== pntB NAD(P) transhydrogenase subunit beta in Pseudomonas aeruginosa [Q9I6T9] ==

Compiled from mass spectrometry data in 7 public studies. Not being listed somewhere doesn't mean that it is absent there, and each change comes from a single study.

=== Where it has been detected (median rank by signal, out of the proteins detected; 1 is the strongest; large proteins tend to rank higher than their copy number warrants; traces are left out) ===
cultured cells (Pseudomonas aeruginosa with Pseudomonas phage WCHPA-P1) — no. 1300 of 3400 (1 study)
cultured cells — no. 1800 of 3300 (6 studies, 560 to 2600)
intracellular in epithelial cells (Pseudomonas aeruginosa with Homo sapiens) — no. 2400 of 4200 (1 study)

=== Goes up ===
carbenicillin (4 h) vs untreated 4 h control — Pseudomonas aeruginosa clinical isolate LESB58 grown in cation-adjusted Mueller-Hinton broth — 2.1x (n=4)
nutrient-replete growth vs 48 h nitrogen starvation — Pseudomonas aeruginosa UCBPP-PA14 cells in MOPS minimal medium — 3.2x (n=4)